# LIN54, Protein lin-54 homolog in Homo sapiens

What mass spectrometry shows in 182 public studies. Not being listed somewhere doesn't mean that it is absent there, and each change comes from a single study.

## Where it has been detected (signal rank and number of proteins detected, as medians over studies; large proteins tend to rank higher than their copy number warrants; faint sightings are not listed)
pancreatic cancer cells	rank 800 of 6300 (1 study)
K029A cells	rank 1700 of 6600 (1 study)
T-ALL cells	rank 2200 of 7500 (1 study)
skin-derived mast cells	rank 1600 of 4100 (1 study)
NCI-H929 cells	rank 2700 of 8500 (1 study)
soleus muscle	rank 2200 of 5800 (1 study)
143B cells	rank 2100 of 4500 (1 study)
NALM-6 cells	rank 2900 of 8100 (1 study)
D283 Med cells	rank 3200 of 9600 (1 study)
VL-17A cells	rank 2600 of 6100 (1 study)
OCI-Ly1 cells	rank 3000 of 7900 (1 study)
MM.1S cells	rank 3100 of 7000 (3 studies, 2800 to 4200)
JJN-3 cells	rank 3600 of 8400 (1 study)
RC-K8 cells	rank 3500 of 7800 (1 study)
endothelial colony forming cells	rank 3600 of 8300 (1 study)
MOLT-4 cells	rank 3000 of 5600 (2 studies, 2600 to 3300)
K562 cells	rank 3600 of 8100 (5 studies, 3100 to 4600)
HPAC cells	rank 3200 of 6100 (1 study)
A549 cells (Homo sapiens with Influenza A virus)	rank 3900 of 8600 (1 study)
THP-1 cells	rank 3300 of 6000 (1 study)
PANC-1 cells	rank 4000 of 8600 (1 study)
SK-N-BE(2) cells	rank 3800 of 7600 (1 study)
glioma stem cells	rank 4100 of 8500 (2 studies, 3700 to 4500)
LM2 cells	rank 3800 of 7400 (1 study)
giant cell tumor of bone cells	rank 3800 of 7000 (1 study)
CD34+ hematopoietic stem/progenitor cells	rank 3800 of 7000 (1 study)
cancer cell lines	rank 3900 of 7300 (1 study)
LNCaP AI cells	rank 3700 of 6700 (1 study)
HFFF-TERT fibroblasts (Homo sapiens with human cytomegalovirus)	rank 3900 of 7300 (1 study)
MDA-MB-231 cells	rank 3800 of 6700 (6 studies, 1700 to 6400)
NCI-H660 cells	rank 4500 of 9500 (1 study)
HEK293T cells	rank 4100 of 7800 (7 studies, 2900 to 4800)
1321N1 cells	rank 4800 of 11000 (1 study)
blastocyst	rank 3600 of 5800 (1 study)
fibroblasts	rank 4000 of 7300 (1 study)
22Rv1 cells	rank 3700 of 6100 (2 studies, 3300 to 4000)
fibroblasts (Homo sapiens with Murine respirovirus)	rank 4000 of 7300 (1 study)
HFFF-TERT fibroblasts (Homo sapiens with Human betaherpesvirus 5)	rank 4000 of 7000 (2 studies, 3400 to 4500)
osteoblasts	rank 4000 of 7100 (1 study)
Huh7 cells	rank 4900 of 10000 (2 studies, 4800 to 5000)
IMR-90 cells	rank 4600 of 8800 (1 study)
HCT116 cells	rank 5100 of 11000 (1 study)
Caco-2 cells	rank 3500 of 5200 (1 study)
OVCAR-8 cells	rank 4000 of 6600 (1 study)
MD55A3 cells	rank 4300 of 7700 (1 study)
Jurkat cells	rank 4400 of 7700 (5 studies, 2800 to 5200)
osteosarcoma cells	rank 4200 of 7100 (1 study)
HEK293 cells	rank 4700 of 8900 (7 studies, 2000 to 5300)
Ewing sarcoma cells	rank 4300 of 7300 (1 study)
LNCaP cells	rank 4800 of 8800 (1 study)
LS180 cells	rank 5300 of 11000 (1 study)
MV4-11 cells	rank 4700 of 8400 (2 studies, 4200 to 5200)
HaCaT cells (Homo sapiens with Human alphaherpesvirus 1)	rank 4200 of 6600 (1 study)
MAST109 cells	rank 4800 of 8700 (1 study)
TIG-3 cells	rank 4200 of 6700 (1 study)
SNU-C5 cells (Homo sapiens with Escherichia coli)	rank 4900 of 9100 (1 study)
bone marrow mesenchymal stem cells	rank 4300 of 7100 (1 study)
RKO cells	rank 4400 of 7300 (1 study)
SNU-C5 cells	rank 4600 of 8000 (1 study)
Flp-In T-REx 293 cells	rank 4800 of 8300 (1 study)
bone marrow plasma cells	rank 4100 of 5900 (1 study)
MCF-7 cells	rank 4600 of 7400 (5 studies, 2100 to 5600)
Ramos cells	rank 4400 of 6800 (1 study)
mobilized peripheral blood CD34+ cells	rank 4900 of 8300 (1 study)
prostate cancer cells	rank 5300 of 9600 (1 study)
MEL202 R625G-DEG cells	rank 4800 of 7900 (1 study)
U2OS cells	rank 4800 of 8100 (4 studies, 3300 to 5300)
fibroblasts (Homo sapiens with Human betaherpesvirus 5)	rank 4500 of 6900 (1 study)
PC-3 cells	rank 5100 of 9000 (1 study)
SH-SY5Y cells	rank 5000 of 8700 (5 studies, 4300 to 5700)
mesenchymal stem cells	rank 4700 of 7500 (1 study)
HT-1080 cells	rank 5100 of 8900 (1 study)
fibroblasts (Homo sapiens with human cytomegalovirus)	rank 4400 of 6600 (1 study)
HT-29 cells	rank 5200 of 9100 (3 studies, 3500 to 5300)
Merkel cell carcinoma xenograft tumor (Homo sapiens with Mus musculus)	rank 5700 of 11000 (1 study)
KM12 cells	rank 4600 of 6700 (1 study)
KBM-7 cells	rank 4800 of 7500 (1 study)
U937 cells	rank 4700 of 7300 (1 study)
A549 cells	rank 5200 of 8700 (2 studies, 4600 to 5900)
iPSC-derived midbrain progenitor cells	rank 4600 of 6700 (1 study)
SK-MEL-28 cells	rank 5800 of 11000 (1 study)
KCNR cells	rank 5300 of 8700 (1 study)
embryoid bodies	rank 5400 of 9000 (1 study)
MDA-MB-468 cells	rank 5300 of 8800 (2 studies, 4200 to 6500)
Mast97 cells	rank 5300 of 8700 (1 study)
HAP1 cells	rank 5000 of 7600 (5 studies, 1700 to 5800)
SW620 cells	rank 4900 of 7200 (1 study)
HaCaT cells	rank 5200 of 8100 (2 studies, 4100 to 6300)
SEM cells	rank 5200 of 8100 (1 study)
KYSE-270 cells	rank 5300 of 8300 (1 study)
OPM-2 cells	rank 5300 of 8100 (1 study)
LP-1 cells	rank 5300 of 8100 (1 study)
TT cells	rank 5400 of 8100 (1 study)
Flp-In 293 cells	rank 5300 of 7700 (1 study)
iPSC-derived macrophages	rank 5800 of 9100 (1 study)
HMC3 cells	rank 5500 of 8200 (1 study)
HepG2 cells	rank 5700 of 8600 (2 studies, 5100 to 6300)
PSN1 cells	rank 5900 of 8900 (1 study)
BT-20 cells	rank 5600 of 8100 (1 study)
foreskin fibroblasts	rank 6200 of 9000 (1 study)
colorectal tumor	rank 6900 of 10000 (1 study)
iPSC-derived cardiomyocytes	rank 7500 of 11000 (1 study)

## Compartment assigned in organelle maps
nucleus	U2OS cells, NCI-H1568 cells, NCI-H1975 cells, NCI-H2009 cells, NCI-H727 cells, HEK293 cells
nucleosol	HCC827 cells, MCF7 cells, NCI-H322 cells

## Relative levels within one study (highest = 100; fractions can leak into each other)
CAL-51 cells 100, BT-20 cells 63, MCF7 cells 63, HCC38 cells 62, down to HCC1419 cells 52
MDA-MB-453 cells 100, HCC1599 cells 61, BT-549 cells 61, HCC1937 cells 54, down to SUM185PE cells 48
HPAC cells 100, AsPC-1 cells 35, MIA PaCa-2 cells 22, Panc 10.05 cells 19, down to PANC-1 cells 6
fractions of neural stem cells: nucleus 100, whole 27, cytosol 21

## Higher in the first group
human 22Rv1 prostate cancer cells | PeS-9 (4 µM, 48 h) vs DMSO vehicle | quantified only in PeS-9 48 h (n=3)
embryoid bodies differentiated from human H9 embryonic stem cells vs human H9 embryonic stem cells | embryoid body differentiation vs undifferentiated stem cells | 1.8x (n=3)
human HCT116 colorectal cancer cells | BRG1 knockout after 8 months vs early time point | 1.3x (n=2)
human HEK293 cells | BI03058451 (1 µM, 24 h) vs DMSO | 1.5x (n=3)
human HEK293 cells | cycloheximide (100 µg/ml, 24 h) vs DMSO | 1.3x (n=3)
human HEK293T cells | chronic heat stress 39 °C for 1 day vs 37 °C, wild type | 1.7x (n=3)
human HEK293T cells | chronic heat stress 39 °C for 4 days vs 37 °C, Hsp90α knockout | 1.7x (n=3)
human HT-29 colorectal adenocarcinoma cells | 25 µM mitragynine (24 h) vs DMSO vehicle | 1.5x (n=5)
human HT-29 colorectal adenocarcinoma cells | 50 µM mitragynine (24 h) vs DMSO vehicle | 2.4x (n=5)
H9 human embryonic stem cells differentiating into induced neurons by NGN2 induction | day 1 vs day 0 of neuronal differentiation | 1.5x (n=2)
H9 human embryonic stem cells differentiating into induced neurons by NGN2 induction | day 2 vs day 0 of neuronal differentiation | 1.5x (n=2)
H9 human embryonic stem cells differentiating into induced neurons by NGN2 induction | day 4 vs day 0 of neuronal differentiation | 1.4x (n=2)
H9 human embryonic stem cells differentiating into induced neurons by NGN2 induction | day 6 vs day 0 of neuronal differentiation | 1.5x (n=2); this study has 3 more such comparisons
human induced pluripotent stem cells differentiated into keratinocytes in culture | passage 0 vs day 17 of differentiation | 1.7x (n=5)
human KOLF2.1J iPSCs differentiated into neurons in culture | day 3 of neuronal differentiation vs undifferentiated iPSCs | 2.2x (n=5)
human Ff-I01 iPSCs differentiated into hepatocyte-like cells in 2D culture | day 7 of differentiation vs day 0 iPSCs | 6x (n=3)
human Ff-I01 iPSCs differentiated into hepatocyte-like cells in 2D culture | day 9 of differentiation vs day 0 iPSCs | 9.7x (n=3)
human Ff-I01 iPSCs differentiated into hepatocyte-like cells in 2D culture | day 11 of differentiation vs day 0 iPSCs | 7.6x (n=3)
human Ff-I01 iPSCs differentiated into hepatocyte-like cells in 2D culture | day 13 of differentiation vs day 0 iPSCs | 6.6x (n=3)
human Ff-I01 iPSCs differentiated into hepatocyte-like cells in 2D culture | day 21 of differentiation vs day 0 iPSCs | 3x (n=3)
human SKOV3-IP1 ovarian cancer cells | 500 nM decitabine vs untreated | 1.6x (n=3)

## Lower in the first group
human 1BR3-hTERT immortalized fibroblasts | 6 Gy irradiation (48 h) vs untreated, in PBRM1 knockout cells | 2x (n=2)
BRAF-inhibitor-resistant human A375R melanoma cells selected with PLX4032 | CR-1-31-B (10 nM, 36 h) vs DMSO | 1.7x (n=4)
patient-derived GNS166 glioma stem cells cultured as adherent neural stem cell cultures | 5 µM FRB44 vs untreated | 2.7x (n=4)
patient-derived GNS166 glioma stem cells cultured as adherent neural stem cell cultures | 5 µM FRB56 vs untreated | 2.7x (n=4)
human HCC827 lung adenocarcinoma cells | gefitinib-resistant HCC827/GR vs parental HCC827 | quantified only in HCC827 parental (n=3)
human HMC3 microglial cells | narciclasine (24 h) vs DMSO | 1.7x (n=3)
human HT-1080 cells | PSTK knockout vs wild type, both treated with BSO | 1.6x (n=5)
human HT29 colorectal cancer cells | PHD2 and GSTP1 double knockout vs control | 1.7x (n=3)
NP-40-insoluble fraction of human IMR90 lung fibroblasts | replicative senescent vs proliferative | 1.9x (n=4)
NP-40-insoluble fraction of human IMR90 lung fibroblasts | replicative senescent vs proliferative, both ATP-supplemented | 1.9x (n=4)
NP-40-soluble fraction of human IMR90 lung fibroblasts | replicative senescent vs proliferative | 1.6x (n=4)
NP-40-soluble fraction of human IMR90 lung fibroblasts | replicative senescent vs proliferative, both ATP-supplemented | 1.5x (n=4)
total lysate of human IMR90 lung fibroblasts | replicative senescent vs proliferative | 1.7x (n=4)
proliferative early-passage human IMR90 lung fibroblasts | Inflachromene (5 days) vs untreated | 2.7x (n=3)
proliferative early-passage human IMR90 lung fibroblasts | serum starvation (0.01% FBS, 1 day) vs complete medium | 2x (n=3)
human IMR90 lung fibroblasts | replicative senescence vs proliferative cells | 1.8x (n=4)
human induced pluripotent stem cells differentiated into keratinocytes in culture | day 17 of differentiation vs day 0 | 1.8x (n=5)
NP-40-soluble proteins of human K562 cells | heat shock (0 h recovery) vs mock shock | 1.8x (n=3)
NP-40-soluble proteins of human K562 cells | heat shock (1 h recovery) vs mock shock | 1.7x (n=3)
NP-40-soluble proteins of human K562 cells | heat shock (2 h recovery) vs mock shock | 1.7x (n=3)
human LNCaP cells grown in charcoal-stripped serum medium | 10 nM R1881 vs ethanol vehicle | 2.2x (n=3)
human MCF7 breast cancer cells | STARD7 shRNA knockdown vs control shRNA | 3.2x (n=3)
human MDA-MB-231 breast cancer cells | palbociclib (7 days) vs DMSO, in serum-containing medium | 2.4x (n=2)
human MDA-MB-231 breast cancer cells | palbociclib (7 days) vs DMSO, serum-free medium for the last 24 h | 2.3x (n=3)
human MDA-MB-231 triple-negative breast cancer cells | radioresistant vs parental (radiosensitive) | 2.2x (n=3)
human OMM2.5 uveal melanoma cells expressing Cas9 with a doxycycline-inducible CDS2 sgRNA | doxycycline-induced CDS2 knockout vs DMSO vehicle | 1.5x (n=3)
human PANC-1 pancreatic cancer cells | RMC-7977 (168 h) vs DMSO | 1.9x (n=3)
human RC-K8 lymphoma cell clones | ZNF217 knockout vs wild type | 1.4x (n=4)
human SH-SY5Y neuroblastoma cells | differentiation for 10 days vs undifferentiated, wild type | 3.4x (n=3)
human SW1222 colorectal cancer cells | hypoxia vs normoxia, both at pH 7.4 | 1.9x (n=3)
PMA-differentiated human THP-1 macrophages | MVA infection (4 h) vs mock-infected (4 h) | 1.7x (n=2)
PMA-differentiated human THP-1 macrophages | MVA infection (12 h) vs mock-infected (12 h) | 1.9x (n=2)
PMA-differentiated human THP-1 macrophages vs human THP-1 cells | PMA-differentiated M0 macrophages vs undifferentiated THP-1 monocytes | quantified only in THP-1 monocytes (n=3)
human U2OS osteosarcoma cells | Nutlin-3a (24 h) vs DMSO, in parental cells | 1.8x (n=10)
human U2OS osteosarcoma cells | Nutlin-3a (24 h) vs DMSO, in RFX7 knock-out cells | 2.1x (n=10)
human VL-17A cells (HepG2 derivative overexpressing alcohol dehydrogenase and CYP2E1) | 100 mM ethanol for 48 h vs untreated | 1.7x (n=5)

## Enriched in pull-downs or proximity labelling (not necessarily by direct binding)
streptavidin pull-downs of biotinylated proteins from human A375 melanoma cells expressing miniTurbo-tagged SOX10 vs streptavidin pull-downs of biotinylated proteins from human A375 melanoma cells expressing nuclear-localized miniTurbo | N-terminal miniTurbo-SOX10 pull-down vs NLS-miniTurbo control | quantified only in mT-SOX10 (n=3)
streptavidin pull-downs of biotinylated proteins from human A549 cells expressing BRD9-TurboID vs streptavidin pull-downs of biotinylated proteins from human A549 cells expressing mCherry-TurboID | BRD9-TurboID vs mCherry-TurboID control | 2.8x (n=3)
streptavidin pull-downs of biotinylated proteins from human AD-293 cells transiently expressing BirA* fusions, grown with biotin | BirA*-TLK2 pull-down vs BirA* alone | 3.4x (n=9)
BirA fusion streptavidin pull-downs from human CTV-1 cells | PU.1-BirA vs NLS-BirA | 4x (n=3)
BirA fusion streptavidin pull-downs from human CTV-1 cells | PU.1 ΔQ-BirA vs NLS-BirA | 3.2x (n=3)
anti-HA pull-downs from human cultured cells arrested in mitosis with nocodazole and treated with BI-2536 | PLK1-3HA pull-down vs control pull-down | 13x (n=6)
BioID streptavidin pull-downs of BirA*-GR from human Flp-In T-REx 293 cells vs streptavidin pull-downs of BirA* control from human Flp-In T-REx 293 cells | BirA*-GR pull-down vs BirA* alone, both with dexamethasone | 8.1x (n=2)
streptavidin pull-downs of BioID-labelled proteins from human Flp-In T-REx 293 cells | PIH1D1 BioID vs EGFP BioID, with FBS | 3.5x (n=3)
streptavidin pull-downs of BioID-labelled proteins from human Flp-In T-REx 293 cells | PIH1D1 BioID vs EGFP BioID, starvation | 3.7x (n=3)
streptavidin BioID pull-downs from human HEK293 T-REx Flp-In cells | METTL3-BirA* (C-terminal) pull-down vs BirA* alone | 3.4x (n=4)
streptavidin BioID pull-downs from human HEK293 T-REx Flp-In cells | METTL3-BirA* (C-terminal) pull-down vs NLS-BirA* | 3.1x (n=4)
biotinylated DNA pull-downs from nuclear extracts of human glioblastoma stem cells | IQGAP3 promoter region 1 DNA pull-down vs control pull-down | 11x (n=2)
biotinylated DNA pull-downs from nuclear extracts of human glioblastoma stem cells | IQGAP3 promoter region 2 DNA pull-down vs control pull-down | 31x (n=2)
streptavidin pull-downs of biotinylated proteins from human HAP1 cells | TurboID-PARP7 pull-down vs parental cells without TurboID | quantified only in TurboID-PARP7 (n=3)
anti-IGF2BP3 or control IgG immunoprecipitates from human HCT116 cells | anti-IGF2BP3 pull-down vs control IgG, DMSO vehicle | 150x (n=3)
anti-IGF2BP3 or control IgG immunoprecipitates from human HCT116 cells | anti-IGF2BP3 pull-down with RNase wash vs control IgG, DMSO vehicle | 160x (n=3)
anti-FLAG pull-downs from human HEK293 cells stably expressing FLAG-HA-EPOP vs anti-FLAG pull-downs from human HEK293 cells stably expressing FLAG-HA-GFP | EPOP wild-type pull-down vs GFP alone | quantified only in EPOP WT (n=4)
anti-FLAG pull-downs from human HEK293 cells stably expressing FLAG-HA-EPOP vs anti-FLAG pull-downs from human HEK293 cells stably expressing FLAG-HA-GFP | EPOP L40A pull-down vs GFP alone | quantified only in EPOP L40A (n=4)
anti-FLAG pull-downs from human HEK293 cells stably expressing FLAG-HA-EPOP vs anti-FLAG pull-downs from human HEK293 cells stably expressing FLAG-HA-GFP | EPOP C-terminal mutant pull-down vs GFP alone | quantified only in EPOP Cterm mutant (n=4)
streptavidin pull-downs of biotinylated proteins from human HEK293 Flp-In T-REx cells | BioID2-RPA3 pull-down vs parental cells without bait, untreated | quantified only in RPA3 untreated (n=3)
streptavidin pull-downs from human HEK293 cells | EHMT2-BirA*Flag pull-down vs BirA*Flag alone | quantified only in EHMT2 BioID (n=3)
streptavidin pull-downs from human HEK293 cells | BirA*Flag-tLT330 pull-down vs BirA*Flag alone | 7.3x (n=3)
streptavidin pull-downs from human HEK293 cells | tLT330-BirA*Flag pull-down vs BirA*Flag alone | 6.2x (n=3)
GlcNAz click-chemistry pull-downs from human HEK293T cells | GlcNAz labeling vs no GlcNAz | 6.9x (n=3)
streptavidin pull-downs of biotinylated proteins from human HEK293T cells | N-terminal BirA-PAX3-FOXO1 proximity labelling vs BirA alone | 4.9x (n=4)
streptavidin pull-downs of biotinylated proteins from human HEK293T cells | C-terminal BirA-PAX3-FOXO1 proximity labelling vs BirA alone | 7.3x (n=4)
anti-GFP pull-downs from human HEK293T cells transiently expressing GFP-fusion proteins | GFP-TRIB3 pull-down vs GFP alone | quantified only in TRIB3 WT (n=3)
anti-GFP pull-downs from human HEK293T cells transiently expressing GFP-fusion proteins | GFP-TRIB3 N-terminal deletion pull-down vs GFP alone | quantified only in TRIB3 dN (n=3)
anti-GFP pull-downs from human HEK293T cells transiently expressing GFP-fusion proteins | GFP-TRIB3 C-terminal deletion pull-down vs GFP alone | quantified only in TRIB3 dC (n=3)
BioID streptavidin pull-downs from human HEK293T cells | TRMT112-BirA* pull-down vs BirA* alone | 3.6x (n=5)
BioID streptavidin pull-downs from human HEK293T cells | TRMT112-BirA* pull-down vs eGFP-BirA* | 2.8x (n=5)
streptavidin pull-downs of biotinylated proteins from human HEK293T cells expressing miniTurbo fusions | MAFG miniTurbo pull-down (DMSO) vs NLS-miniTurbo control | 25x (n=2)
streptavidin pull-downs of biotinylated proteins from human HEK293T cells expressing miniTurbo fusions | ZNF746 miniTurbo pull-down (DMSO) vs NLS-miniTurbo control | quantified only in ZNF746 DMSO (n=3)
streptavidin pull-downs of BioID fusions from human LNCaP cells | FOXA1-BioID vs GFP-BioID | 3.5x (n=3)
streptavidin pull-downs of biotinylated proteins from human MRC-5/hTERT lung fibroblasts expressing TurboID fusions | IRF9-TurboID vs TurboID-GFP, both with IFN-α2 for 120 min | quantified only in IRF9 120 min (n=3)
neutravidin pull-downs of biotinylated proteins from human NB4 cells expressing BirA ligase | C/EBPα p42-BirA vs BirA alone | 15x (n=8)
neutravidin pull-downs of biotinylated proteins from human NB4 cells expressing BirA ligase | C/EBPα p30-BirA vs BirA alone | 4.7x (n=4)
streptavidin pull-downs of newly synthesized extracellular matrix proteins from human NCI-H358 lung carcinoma cells grown in decellularized rat lung scaffolds | Ac4GalNAz-labelled pull-down vs vehicle (DMSO) pull-down | quantified only in scaffold Ac4GalNAz (n=3)
streptavidin pull-downs of newly synthesized extracellular matrix proteins from human NCI-H358 lung carcinoma cell tumoroids | Ac4GalNAz-labelled pull-down vs vehicle (DMSO) pull-down | quantified only in tumoroid Ac4GalNAz (n=4)
streptavidin pull-downs of BioID fusions from human NCI-H660 cells | FOXA1-BioID vs GFP-BioID | quantified only in FOXA1 bait (n=3)
streptavidin pull-downs of BioID fusions from human NCI-H660 cells | FOXA2-BioID vs GFP-BioID | quantified only in FOXA2 bait (n=3)
streptavidin pull-downs of biotinylated proteins from human RKO cells expressing TurboID-TRIM52 vs streptavidin pull-downs of biotinylated proteins from human RKO cells expressing TurboID-EGFP | TurboID-TRIM52 pull-down vs TurboID-EGFP pull-down, both untreated | 14x (n=3)
streptavidin pull-downs of biotinylated proteins from human RKO cells expressing TurboID-TRIM52 vs streptavidin pull-downs of biotinylated proteins from human RKO cells expressing TurboID-EGFP | TurboID-TRIM52 pull-down vs TurboID-EGFP pull-down, both with epoxomicin | 3.2x (n=3)
streptavidin pull-downs from human U2OS cell lines stably expressing TurboID constructs | TurboID-PML wild type vs TurboID alone | quantified only in PML WT (n=3)
streptavidin pull-downs from human U2OS cell lines stably expressing TurboID constructs | TurboID-PML 3MAS mutant vs TurboID alone | quantified only in PML 3MAS (n=3)
streptavidin pull-downs from human U2OS cells expressing myc-BirA* constructs | myc-BirA*-TLE1 proximity labelling vs myc-BirA* alone | 2x (n=2)
streptavidin pull-downs from human U2OS cells expressing myc-BirA* constructs | myc-BirA*-TLE3 proximity labelling vs myc-BirA* alone | 3x (n=2)
RIME chromatin pull-downs from human VCaP cells | SUMO2/3 pull-down vs IgG control pull-down, vehicle-treated | quantified only in SUMO DMSO vehicle (n=3)

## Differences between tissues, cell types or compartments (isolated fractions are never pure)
Homo sapiens HEK293F cells | nuclear fraction vs cytoplasmic fraction | 14x higher (n=4)
human neural stem cells | nucleus vs whole cell input | 3.2x higher (n=4)
human neural stem cells | nucleus vs cytosol | 4.2x higher (n=4)

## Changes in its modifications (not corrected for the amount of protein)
K244 acetylation (Q6MZP7): human HAP1 cells | MS-275 (3 µM, 6 h) vs untreated | 1.3x higher (n=3)
K244 acetylation (Q6MZP7): human HAP1 cells | MS-275 (3 µM, 24 h) vs untreated | 2.1x higher (n=3)
K244 acetylation (Q6MZP7): human HAP1 cells | HDAC2 knockout with catalytically inactive HDAC2 vs wild type | 3.3x higher (n=3)
S150 phosphorylation (Q6MZP7): human BL-2 Burkitt lymphoma cells | 30 min anti-IgM stimulation vs unstimulated, both with DMSO solvent | 2x lower (n=2)
S264 phosphorylation (Q6MZP7): human retinal pigment epithelial cells | okadaic acid vs untreated | 1.3x higher (n=3)
S264 phosphorylation (Q6MZP7): human RPE-1 retinal pigment epithelial cells | DYRK1A(WT)-SFB overexpression vs parental | 2.6x lower (n=4)
S264 phosphorylation (Q6MZP7): human RPE-1 retinal pigment epithelial cells | kinase-dead DYRK1A(K188R)-SFB vs wild-type DYRK1A-SFB overexpression | 2.3x higher (n=4)
S276 phosphorylation (Q6MZP7): FACS-sorted erythroid cells from in vitro differentiation of human CD34+ hematopoietic stem and progenitor cells | orthochromatic stage vs polychromatophilic stage | 2.6x lower (n=4)
S310 phosphorylation (Q6MZP7): FACS-sorted erythroid cells from in vitro differentiation of human CD34+ hematopoietic stem and progenitor cells | orthochromatic stage vs polychromatophilic stage | 6.4x lower (n=4)
S310 phosphorylation (Q6MZP7): human NCI-H358 lung cancer cells | MRTX1257 (24 h) vs DMSO | 2.7x lower (n=4)
S310 phosphorylation (Q6MZP7): human MIA PaCa-2 pancreatic cancer cells | MRTX1257 (24 h) vs DMSO | 2.4x lower (n=4)
S310 phosphorylation (Q6MZP7): human ML-1 cells | 10% serum (10 min) vs untreated | 1.9x lower (n=4)
S310 phosphorylation (Q6MZP7): human PANC-1 pancreatic carcinoma cells | vvDD-IL2 vaccinia virus infection vs mock | 1.9x lower (n=4)
S310 phosphorylation (Q6MZP7): human pancreatic ductal adenocarcinoma cells | copanlisib (24 h) vs vehicle control (24 h) | 2.4x lower (n=3)
S310 phosphorylation (Q6MZP7): human pancreatic ductal adenocarcinoma cells | copanlisib plus subasumstat (24 h) vs vehicle control (24 h) | 1.9x lower (n=3)
S310 phosphorylation (Q6MZP7): human retinal pigment epithelial cells | okadaic acid vs untreated | 1.8x lower (n=3)
S310 phosphorylation (Q6MZP7): human RPE-1 retinal pigment epithelial cells | DYRK1A(WT)-SFB overexpression vs parental | 3.8x lower (n=4)
S310 phosphorylation (Q6MZP7): human RPE-1 retinal pigment epithelial cells | kinase-dead DYRK1A(K188R)-SFB vs wild-type DYRK1A-SFB overexpression | 4.8x higher (n=4)
S310 and/or S314 phosphorylation (Q6MZP7): human OVCAR5 ovarian cancer cells | cisplatin for 24 h vs untreated, V5-CT45 cells | 2x higher (n=4)
S314 phosphorylation (Q6MZP7): human cardiac myocytes (HCM) in culture | 10% serum (10 min) vs untreated | 9.6x higher (n=4)
S314 phosphorylation (Q6MZP7): FACS-sorted erythroid cells from in vitro differentiation of human CD34+ hematopoietic stem and progenitor cells | orthochromatic stage vs polychromatophilic stage | 5.8x lower (n=4)
S314 phosphorylation (Q6MZP7): human HCT116 cells | Salmonella infection (30 min) vs uninfected | 1.9x higher (n=3)
S314 phosphorylation (Q6MZP7): human retinal pigment epithelial cells | okadaic acid vs untreated | 1.5x lower (n=3)
S635 phosphorylation (Q6MZP7): human Jurkat T cells | activation for 18 h vs unstimulated | 1.6x lower (n=3)
S635 phosphorylation (Q6MZP7): human PANC-1 pancreatic carcinoma cells | vvDD-IL2 vaccinia virus infection vs mock | 1.4x lower (n=4)
S635 phosphorylation (Q6MZP7): human RC-K8 lymphoma cell clones | ZNF217 knockout vs wild type | 1.5x lower (n=4)
S635 phosphorylation (Q6MZP7): human RPE-1 retinal pigment epithelial cells | DYRK1A(WT)-SFB overexpression vs parental | 2.3x lower (n=4)
S635 phosphorylation (Q6MZP7): human RPE-1 retinal pigment epithelial cells | kinase-dead DYRK1A(K188R)-SFB vs wild-type DYRK1A-SFB overexpression | 2.2x higher (n=4)
S635 phosphorylation (Q6MZP7): human SW837 colorectal cancer cells | MRTX1257 (72 h) vs DMSO | 1.5x lower (n=4)
S667 phosphorylation (Q6MZP7): human BT-474 cells | 10% serum (10 min) vs untreated | 4.2x lower (n=4)
S667 phosphorylation (Q6MZP7): human ML-1 cells | 10% serum (10 min) vs untreated | 44x higher (n=4)
T280 phosphorylation (Q6MZP7): human BL-2 Burkitt lymphoma cells | 30 min anti-IgM stimulation vs unstimulated, both with DMSO solvent | 1.6x lower (n=2)
T280 phosphorylation (Q6MZP7): human DLD-1 cells | 10% serum (10 min) vs untreated | 1.5x lower (n=4)
T280 phosphorylation (Q6MZP7): FACS-sorted erythroid cells from in vitro differentiation of human CD34+ hematopoietic stem and progenitor cells | orthochromatic stage vs polychromatophilic stage | 4.4x lower (n=4)
T280 phosphorylation (Q6MZP7): human HaCaT cells | 10% serum (10 min) vs untreated | 1.8x lower (n=4)
T280 phosphorylation (Q6MZP7): human HCT116 cells | Salmonella infection (30 min) vs uninfected | 1.8x lower (n=3)
T280 phosphorylation (Q6MZP7): human PANC-1 pancreatic carcinoma cells | vvDD-IL2 vaccinia virus infection vs mock | 1.5x lower (n=4)
T280 phosphorylation (Q6MZP7): human RPE1 epithelial cells | DYRK1B-SFB overexpression (doxycycline, 36 h) vs DYRK1B control line | 1.8x lower (n=2)
T280 phosphorylation (Q6MZP7): human U251 glioblastoma cells | 10 µM ALGERNON (72 h) vs untreated | 2x higher (n=4)
T398 phosphorylation (Q6MZP7): human A549 cells | HBSS starvation (1 h) vs fed DMEM | 2.3x lower (n=6)